Small ribosomal subunit protein uS2 (rpsB) in Streptococcus pneumoniae

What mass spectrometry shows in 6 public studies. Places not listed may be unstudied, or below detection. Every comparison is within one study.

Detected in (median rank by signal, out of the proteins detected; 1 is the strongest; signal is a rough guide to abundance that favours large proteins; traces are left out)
  cultured cells: #21 of 1100 (4 studies, 9 to 27)

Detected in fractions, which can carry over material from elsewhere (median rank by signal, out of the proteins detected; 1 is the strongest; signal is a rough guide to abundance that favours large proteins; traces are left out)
  cultured cells, extracellular vesicles: #7 of 660 (1 study)
  cultured cells, cell surface: #16 of 150 (1 study)

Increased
  RPMI with glucose vs serum, in cultures of Streptococcus pneumoniae strain 4559: 1.7× (n=6)
  RPMI with galactose vs serum, in cultures of Streptococcus pneumoniae strain 4559: 1.6× (n=6)